**Macaca fascicularis Rho GTPase activating protein 44 (ARHGAP44)**

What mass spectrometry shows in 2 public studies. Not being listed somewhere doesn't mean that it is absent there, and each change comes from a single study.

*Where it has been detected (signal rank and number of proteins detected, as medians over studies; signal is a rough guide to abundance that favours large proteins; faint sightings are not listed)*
cerebral cortex | no. 590 of 5300 (1 study)
spinal cord | no. 1400 of 5200 (1 study)

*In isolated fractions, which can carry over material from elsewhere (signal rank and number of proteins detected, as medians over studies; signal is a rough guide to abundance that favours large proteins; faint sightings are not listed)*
cerebral cortex, synaptosomes | no. 1500 of 7900 (1 study)